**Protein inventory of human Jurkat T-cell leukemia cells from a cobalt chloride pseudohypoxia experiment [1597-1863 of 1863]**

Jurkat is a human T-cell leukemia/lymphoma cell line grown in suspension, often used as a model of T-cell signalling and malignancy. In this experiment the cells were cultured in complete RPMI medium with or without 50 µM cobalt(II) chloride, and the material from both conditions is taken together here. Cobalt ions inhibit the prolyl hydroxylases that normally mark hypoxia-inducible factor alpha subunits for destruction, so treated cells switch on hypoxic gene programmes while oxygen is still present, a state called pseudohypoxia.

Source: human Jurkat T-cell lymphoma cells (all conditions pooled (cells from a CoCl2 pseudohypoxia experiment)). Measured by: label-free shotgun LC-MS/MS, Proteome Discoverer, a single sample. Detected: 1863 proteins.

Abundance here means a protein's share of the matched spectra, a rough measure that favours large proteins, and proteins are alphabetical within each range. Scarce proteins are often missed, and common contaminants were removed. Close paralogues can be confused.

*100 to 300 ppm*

* A0A140VK41 (Testicular secretory protein Li 41)
* A0A140VKF1 (Kinesin-like protein)
* A8K1K1 (cDNA FLJ76342, highly similar to Homo sapiens carnosine dipeptidase 1 (metallopeptidase M20 family)(CNDP1), mRNA)
* A8K2G0 (Secretory carrier-associated membrane protein)
* A8K335 (Gamma-glutamyl hydrolase)
* A8K6G9 (cDNA FLJ76871, highly similar to Homo sapiens DEAH (Asp-Glu-Ala-His) box polypeptide 38 (DHX38), mRNA)
* AAMP
* ABI1
* ACSS1
* AMPD2
* APOL2
* ARFGAP2
* ATP6AP1
* ATRN
* B2RAH5 (cDNA, FLJ94919, highly similar to Homo sapiens protein phosphatase 1, regulatory (inhibitor) subunit 12A (PPP1R12A), mRNA)
* B2RB23 (cDNA, FLJ95265, highly similar to Homo sapiens acetyl-Coenzyme A acyltransferase 2 (mitochondrial 3-oxoacyl-Coenzyme A thiolase) (ACAA2), nuclear gene encoding mitochondrial protein, mRNA)
* B2RBE0 (cDNA, FLJ95462, highly similar to Homo sapiens fatty-acid-Coenzyme A ligase, long-chain 3 (FACL3),mRNA)
* B2RDI0 (cDNA, FLJ96618, highly similar to Homo sapiens tyrosyl-DNA phosphodiesterase 1 (TDP1), mRNA)
* B2RDQ3 (cDNA, FLJ96718, highly similar to Homo sapiens splicing factor, arginine/serine-rich 10 (transformer 2 homolog, Drosophila) (SFRS10), mRNA)
* B3KQ21 (cDNA FLJ32640 fis, clone SYNOV2001033, highly similar to U3 small nucleolar RNA-associated protein 6 homolog)
* B3KRQ2 (cDNA FLJ34689 fis, clone MESAN2000815, highly similar to Homo sapiens leucine zipper protein 5 (LUZP5), mRNA)
* B3KTT0 (cDNA FLJ38675 fis, clone IMR322000243, highly similar to Nucleoporin Nup43)
* B4DT73 (cDNA FLJ56409, highly similar to Serine/threonine-protein kinase Chk1)
* B4DYZ7 (cDNA FLJ54316, highly similar to DNA polymerase subunit delta 3)
* BAG5
* BLMH
* C12orf43
* C4A
* CCDC86
* CFHR2
* CHCHD3
* CHMP5
* CHTF8
* CIAPIN1
* COPS6
* COX6C
* CPB2
* CPNE3
* CRLF3
* DCK
* DDT
* DKFZp686I04196
* DKFZp686M24218
* DNAAF5
* DNPH1
* DNTTIP2
* DTYMK
* E5KT65 (DNA-directed RNA polymerase subunit RPABC1)
* EFL1
* EMC1
* ERLIN1
* ERO1A
* EXOSC8
* FNBP1
* GFM1
* GLG1
* GSTP1
* H2BC11
* HBEBP2BPA
* HDAC2
* HEATR3
* HPF1
* IMP3
* IQGAP2
* KDM1A
* KNOP1
* LGALS9B
* LRRC58
* LSM14A
* MAGT1
* MAP4K1
* MAP4K4
* MED21
* MMTAG2
* MRPS27
* NAGK
* Nbla00360
* NDUFAF2
* NDUFV2
* NFKB1
* PDHB
* PFDN4
* PGP
* PHIP
* PLRG1
* PML
* PNPT1
* POLR1A
* PPP1CB
* PTPRCAP
* PTRHD1
* QTRT1
* RAB10
* RIOX2
* RNF20
* RPL27A
* RPL28
* RPL31
* SAAL1
* SDHB
* SEC11L1
* SEPT11
* SIT1
* SKA3
* SOD1
* SPCS2
* STIM1
* STRBP
* THOC6
* TSPYL5
* TUBGCP3
* UBAP2
* UBE2K
* UCHL5
* UROD
* USP10
* USP9X
* UTP18
* VWF
* ZC3H15
* ZPR1

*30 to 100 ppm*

* A0A140VJI7 (Testicular tissue protein Li 61)
* A8K4A1 (Integrator complex subunit 4)
* A8K6T5 (cDNA FLJ75144, highly similar to Homo sapiens ash2 (absent, small, or homeotic)-like (ASH2L), mRNA)
* A8K732 (cDNA FLJ78771, highly similar to Homo sapiens discs, large homolog 7 (Drosophila), mRNA)
* A8K7A2 (cDNA FLJ78084, highly similar to Homo sapiens cell division cycle associated 8, mRNA)
* A8K800 (cDNA FLJ76924, highly similar to Homo sapiens brix domain containing 1 (BXDC1), mRNA)
* A8K9A1 (WD repeat-containing protein 46)
* AAR2
* ABCB10
* ABCC1
* ACT
* ADK
* AGK
* AHCTF1
* APOL1
* ARHGAP15
* ARL1
* ARMC1
* ATOX1
* B2R6R6 (Serine/threonine-protein phosphatase)
* B2R9L6 (cDNA, FLJ94450, highly similar to Homo sapiens cyclin-dependent kinase 9 (CDC2-related kinase) (CDK9), mRNA)
* B2R9V7 (Superoxide dismutase)
* B2RE59 (cDNA, FLJ93148, highly similar to Homo sapiens RCD1 required for cell differentiation1 homolog (S. pombe) (RQCD1), mRNA)
* B3KML1 (cDNA FLJ11308 fis, clone PLACE1010074, highly similar to Sorting nexin-2)
* B3KY04 (cDNA FLJ46506 fis, clone THYMU3030752, highly similar to BTB/POZ domain-containing protein KCTD12)
* B4DJ38 (cDNA FLJ56092, highly similar to Pentatricopeptide repeat protein 1)
* B4E086 (cDNA FLJ51584, highly similar to Homo sapiens spindle pole body component 24 homolog (SPBC24), mRNA)
* B4E1N4 (cDNA FLJ61695, highly similar to Glioma tumor suppressor candidate region gene 2 protein)
* B4E284 (cDNA FLJ51188, highly similar to N-acetylglucosamine-6-sulfatase (EC3.1.6.14))
* BCHE
* BCL11B
* BRD4
* BTD
* C12orf31
* C1orf212
* C4BPB
* C9orf19
* CBX1
* CCDC134
* CDC40
* CDCA2
* CEBPZ
* CHAMP1
* CLPTM1
* CLPTM1L
* CNN2
* COLGALT1
* CORO1B
* CTBP1
* CUL2
* DIDO1
* DNCL1
* DYNC1I2
* EIF2B2
* EXOSC3
* FAH
* FAM32A
* FMNL1
* FN3KRP
* GEMIN4
* GGA1
* GID8
* GIMAP1-GIMAP5
* GNL2
* GNPAT
* GOLT1B
* GTF2A1
* GTF3C4
* GUK1
* H1-10
* HABP2
* HDHD2
* HDHD5
* HEL-S-299
* HEL-S-77p
* HGFAC
* HIKESHI
* HLA-B
* HPR
* HYPK
* IFT27
* INTS9
* IPO8
* KPNA4
* KRR1
* LZIC
* MAD2L1
* MAK16
* MAX
* MED4
* N-PAC
* NDUFB10
* NUDT2
* NUFIP2
* NUP58
* NUTF2
* PAIP2
* PGRMC2
* PKM2
* PMM2
* POLR1B
* POLR2L
* PPIL1
* PPP2R5C
* PPP6R3
* PRAME
* PRRC1
* Q86U75 (Dihydropyrimidinase-like 2)
* Q8TA92 (Similar to AFG3 ATPase family gene 3-like 2 (Yeast))
* QTRT2
* RAB6A
* RAP2B
* RBM17
* RCN1
* RECQL
* ROCK1
* RPAP3
* RPS4Y1
* RTF2
* SAMD9
* SBNO1
* SCAF4
* SEC61A1
* SERPINA10
* SHBG
* SLC25A20
* SLX9
* SMARCC2
* SNAP29
* STAT3
* TMA16
* TTC4
* TTI2
* TUBB4A
* TXLNG
* USP24
* USP47
* VASN
* VPS28
* WAPL
* WDR5
* WDR76
* WDR77
* YTHDF2
* ZC3H14
* ZGPAT